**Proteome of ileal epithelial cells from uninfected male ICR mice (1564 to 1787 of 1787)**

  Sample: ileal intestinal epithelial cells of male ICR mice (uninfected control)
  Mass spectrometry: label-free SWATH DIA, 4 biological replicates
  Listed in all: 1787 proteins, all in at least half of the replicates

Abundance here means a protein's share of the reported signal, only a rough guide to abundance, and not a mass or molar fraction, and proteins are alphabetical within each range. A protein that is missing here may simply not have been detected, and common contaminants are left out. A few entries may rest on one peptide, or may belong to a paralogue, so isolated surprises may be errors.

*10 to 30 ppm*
Symbol,Protein
Acsf3,"Malonate--CoA ligase ACSF3, mitochondrial"
Atl3,Atlastin-3
Atp8b1,Phospholipid-transporting ATPase IC
Bcam,Basal cell adhesion molecule
Cbx1,Chromobox protein homolog 1
Cd59a,CD59A glycoprotein
Cdc37,Hsp90 co-chaperone Cdc37
Creld2,Protein disulfide isomerase Creld2
Czib,CXXC motif containing zinc binding protein
Ddah1,"N(G),N(G)-dimethylarginine dimethylaminohydrolase 1"
Dync1i2,Cytoplasmic dynein 1 intermediate chain 2
Eif4g2,Eukaryotic translation initiation factor 4 gamma 2
Esrp1,Epithelial splicing regulatory protein 1
Fcsk,L-fucose kinase
Golt1b,Vesicle transport protein GOT1B
Gstz1,Maleylacetoacetate isomerase
Hnrnpa0,Heterogeneous nuclear ribonucleoprotein A0
Hspb6,Heat shock protein beta-6
Ifi35,Interferon-induced 35 kDa protein homolog
Lrpap1,Alpha-2-macroglobulin receptor-associated protein
Mlec,Malectin
Nceh1,Neutral cholesterol ester hydrolase 1
Nup93,Nuclear pore complex protein Nup93
P01636,Ig kappa chain V-V region MOPC 149
P01794,Ig heavy chain V region HPCG14
Prkcsh,Glucosidase 2 subunit beta
Reg4,Regenerating islet-derived protein 4
Rela,Transcription factor p65
Rplp1,Large ribosomal subunit protein P1
Rps29,Small ribosomal subunit protein uS14
Serpinh1,Serpin H1
Shpk,Sedoheptulokinase
Timm50,Mitochondrial import inner membrane translocase subunit TIM50
Tpp1,Tripeptidyl-peptidase 1
Ubr4,E3 ubiquitin-protein ligase UBR4

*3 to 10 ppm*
Gene,Description
Abhd11,sn-1-specific diacylglycerol lipase ABHD11
Acadsb,"Short/branched chain specific acyl-CoA dehydrogenase, mitochondrial"
Acbd3,Golgi resident protein GCP60
Acox3,Peroxisomal acyl-coenzyme A oxidase 3
Acp1,Low molecular weight phosphotyrosine protein phosphatase
Add1,Alpha-adducin
Adgrg7,Adhesion G-protein coupled receptor G7
Adpgk,ADP-dependent glucokinase
Amacr,Alpha-methylacyl-CoA racemase
Apool,MICOS complex subunit Mic27
Arg1,Arginase-1
Arih1,E3 ubiquitin-protein ligase ARIH1
Arrb1,Beta-arrestin-1
As3mt,Arsenite methyltransferase
Btf3,Transcription factor BTF3
C4b,Complement C4-B
Cap2,Adenylyl cyclase-associated protein 2
Carhsp1,Calcium-regulated heat stable protein 1
Cd9,CD9 antigen
Chp2,Calcineurin B homologous protein 2
Ciapin1,Anamorsin
Clns1a,Methylosome subunit pICln
Col6a1,Collagen alpha-1(VI) chain
Cops4,COP9 signalosome complex subunit 4
Cops6,COP9 signalosome complex subunit 6
Cops8,COP9 signalosome complex subunit 8
Cox20,"Cytochrome c oxidase assembly protein COX20, mitochondrial"
Crk,Adapter molecule crk
Cspg4,Chondroitin sulfate proteoglycan 4
Ctnnbl1,Beta-catenin-like protein 1
Ctsh,Pro-cathepsin H
Dcn,Decorin
Dctn2,Dynactin subunit 2
Ddx46,Probable ATP-dependent RNA helicase DDX46
Dusp3,Dual specificity protein phosphatase 3
Eci2,Enoyl-CoA delta isomerase 2
Eif3j2,Eukaryotic translation initiation factor 3 subunit J-B
Eif5b,Eukaryotic translation initiation factor 5B
Eloc,Elongin-C
Endod1,Endonuclease domain-containing 1 protein
Entpd5,Ectonucleoside triphosphate diphosphohydrolase 5
Erh,Enhancer of rudimentary homolog
Esam,Endothelial cell-selective adhesion molecule
Fermt3,Fermitin family homolog 3
Fkbp11,Peptidyl-prolyl cis-trans isomerase FKBP11
Fus,RNA-binding protein FUS
Fxn,"Frataxin, mitochondrial"
Galnt6,Polypeptide N-acetylgalactosaminyltransferase 6
Gba1,Lysosomal acid glucosylceramidase
Ggact,Gamma-glutamylaminecyclotransferase
Glb1,Beta-galactosidase
Gnao1,Guanine nucleotide-binding protein G(o) subunit alpha
Gne,Bifunctional UDP-N-acetylglucosamine 2-epimerase/N-acetylmannosamine kinase
Gpd1l,Glycerol-3-phosphate dehydrogenase 1-like protein
Gpr107,Protein GPR107
H1-4,Histone H1.4
H1-5,Histone H1.5
Hdhd2,Haloacid dehalogenase-like hydrolase domain-containing protein 2
Hint2,Adenosine 5'-monophosphoramidase HINT2
Hsd11b1,11-beta-hydroxysteroid dehydrogenase 1
Hspa4l,Heat shock 70 kDa protein 4L
Hspb1,Heat shock protein beta-1
Ifit3,Interferon-induced protein with tetratricopeptide repeats 3
Ighm,Immunoglobulin heavy constant mu
Ighv3-6,Ig heavy chain V region 3-6
Itga9,Integrin alpha-9
Itih2,Inter-alpha-trypsin inhibitor heavy chain H2
Kpna1,Importin subunit alpha-5
Kpna2,Importin subunit alpha-1
Kpna4,Importin subunit alpha-3
Ktn1,Kinectin
Lad1,Ladinin-1
Lasp1,LIM and SH3 domain protein 1
Lima1,LIM domain and actin-binding protein 1
Lnpep,Leucyl-cystinyl aminopeptidase
Map2k2,Dual specificity mitogen-activated protein kinase kinase 2
Mapk1,Mitogen-activated protein kinase 1
Matr3,Matrin-3
Mcm4,DNA replication licensing factor MCM4
Mrpl15,Large ribosomal subunit protein uL15m
Mrpl58,Large ribosomal subunit protein mL62
Mrps27,Small ribosomal subunit protein mS27
Mrps7,Small ribosomal subunit protein uS7m
Mtnd4,NADH-ubiquinone oxidoreductase chain 4
Myo18a,Unconventional myosin-XVIIIa
Myo1b,Unconventional myosin-Ib
Myof,Myoferlin
Mzb1,Marginal zone B- and B1-cell-specific protein
Naa15,"N-alpha-acetyltransferase 15, NatA auxiliary subunit"
Nampt,Nicotinamide phosphoribosyltransferase
Nap1l1,Nucleosome assembly protein 1-like 1
Napa,Alpha-soluble NSF attachment protein
Ncald,Neurocalcin-delta
Nipsnap2,Protein NipSnap homolog 2
Nsf,Vesicle-fusing ATPase
Ntmt1,N-terminal Xaa-Pro-Lys N-methyltransferase 1
Nudt5,ADP-sugar pyrophosphatase
Opa1,"Dynamin-like GTPase OPA1, mitochondrial"
Osbp,Oxysterol-binding protein 1
P01801,Ig heavy chain V-III region J606
Pak2,Serine/threonine-protein kinase PAK 2
Pcmt1,Protein-L-isoaspartate(D-aspartate) O-methyltransferase
Pdcd4,Programmed cell death protein 4
Pecr,Peroxisomal trans-2-enoyl-CoA reductase
Pla2g7,Platelet-activating factor acetylhydrolase
Polr2h,"DNA-directed RNA polymerases I, II, and III subunit RPABC3"
Ppm1g,Protein phosphatase 1G
Ppp1r12a,Protein phosphatase 1 regulatory subunit 12A
Prxl2b,Prostamide/prostaglandin F synthase
Psmc4,26S proteasome regulatory subunit 6B
Psmd9,26S proteasome non-ATPase regulatory subunit 9
Psme3,Proteasome activator complex subunit 3
Rab18,Ras-related protein Rab-18
Rab27a,Ras-related protein Rab-27A
Rab29,Ras-related protein Rab-7L1
Rps6ka1,Ribosomal protein S6 kinase alpha-1
Rras2,Ras-related protein R-Ras2
RTRAF,"RNA transcription, translation and transport factor protein"
Ruvbl1,RuvB-like 1
S100a8,Protein S100-A8
Sacm1l,Phosphatidylinositol-3-phosphatase SAC1
Sae1,SUMO-activating enzyme subunit 1
Sar1a,Small COPII coat GTPase SAR1A
Scaf4,SR-related and CTD-associated factor 4
Sec23ip,SEC23-interacting protein
Sf1,Splicing factor 1
Sf3a3,Splicing factor 3A subunit 3
Sh3glb1,Endophilin-B1
Slk,STE20-like serine/threonine-protein kinase
Smc3,Structural maintenance of chromosomes protein 3
Snx4,Sorting nexin-4
Sorbs1,Sorbin and SH3 domain-containing protein 1
Ssu72,RNA polymerase II subunit A C-terminal domain phosphatase SSU72
Stat3,Signal transducer and activator of transcription 3
Stoml2,"Stomatin-like protein 2, mitochondrial"
Stx7,Syntaxin-7
Stxbp5,Syntaxin-binding protein 5
Swap70,Switch-associated protein 70
Tbcb,Tubulin-folding cofactor B
Tgfb1i1,Transforming growth factor beta-1-induced transcript 1 protein
Timm13,Mitochondrial import inner membrane translocase subunit Tim13
Tjp3,Tight junction protein ZO-3
Tmx2,Thioredoxin-related transmembrane protein 2
Tmx4,Thioredoxin-related transmembrane protein 4
Tpd52,Tumor protein D52
Tpp2,Tripeptidyl-peptidase 2
Trmt112,Multifunctional methyltransferase subunit TRM112-like protein
Tuba1a,Tubulin alpha-1A chain
Tubb6,Tubulin beta-6 chain
Twf2,Twinfilin-2
U2af1,Splicing factor U2AF 35 kDa subunit
Uchl3,Ubiquitin carboxyl-terminal hydrolase isozyme L3
Ufl1,E3 UFM1-protein ligase 1
Vma21,Vacuolar ATPase assembly integral membrane protein Vma21
Vps4b,Vacuolar protein sorting-associated protein 4B
Wdfy1,WD repeat and FYVE domain-containing protein 1

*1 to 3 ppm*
Gene,Protein name
Acad8,"Isobutyryl-CoA dehydrogenase, mitochondrial"
Bzw2,eIF5-mimic protein 1
Ca4,Carbonic anhydrase 4
Coasy,Bifunctional coenzyme A synthase
Cox6a1,"Cytochrome c oxidase subunit 6A1, mitochondrial"
Dctn1,Dynactin subunit 1
Ddx21,Nucleolar RNA helicase 2
Dpp9,Dipeptidyl peptidase 9
Fuom,Fucose mutarotase
Glrx5,"Glutaredoxin-related protein 5, mitochondrial"
Ier3ip1,Immediate early response 3-interacting protein 1
Mcm5,DNA replication licensing factor MCM5
Myo1c,Unconventional myosin-Ic
Naa25,"N-alpha-acetyltransferase 25, NatB auxiliary subunit"
Niban1,Protein Niban 1
Nucb2,Nucleobindin-2
Pdpn,Podoplanin
Psmd14,26S proteasome non-ATPase regulatory subunit 14
Ptrh2,"Peptidyl-tRNA hydrolase 2, mitochondrial"
Sf3a2,Splicing factor 3A subunit 2
Slc67a1,Solute carrier family 22 member 18
Slc7a8,Large neutral amino acids transporter small subunit 2
Smc4,Structural maintenance of chromosomes protein 4
Srrt,Serrate RNA effector molecule homolog
Timm44,Mitochondrial import inner membrane translocase subunit TIM44
Tubb2a,Tubulin beta-2A chain
Ubl4a,Ubiquitin-like protein 4A
Unc45a,Protein unc-45 homolog A

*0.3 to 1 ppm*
Symbol,Protein name
Enpp1,Ectonucleotide pyrophosphatase/phosphodiesterase family member 1
Lipe,Hormone-sensitive lipase
Slc25a12,"Electrogenic aspartate/glutamate antiporter SLC25A12, mitochondrial"
Wdr77,Methylosome protein WDR77
Xpo7,Exportin-7